## LOC100051778, Large ribosomal subunit protein eL21, Equus caballus

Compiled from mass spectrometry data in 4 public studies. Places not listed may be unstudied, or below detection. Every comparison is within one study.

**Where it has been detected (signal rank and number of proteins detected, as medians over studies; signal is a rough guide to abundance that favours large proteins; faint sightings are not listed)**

• articular cartilage	rank 670 of 3000 (1 study)
• superficial digital flexor tendon	rank 1400 of 4600 (1 study)
• common digital extensor tendon	rank 1500 of 3800 (1 study)
• deep digital flexor tendon	rank 1600 of 3900 (1 study)
• left atrium	rank 1700 of 2800 (2 studies, 1600 to 1800)
• right atrium	rank 1900 of 3000 (1 study)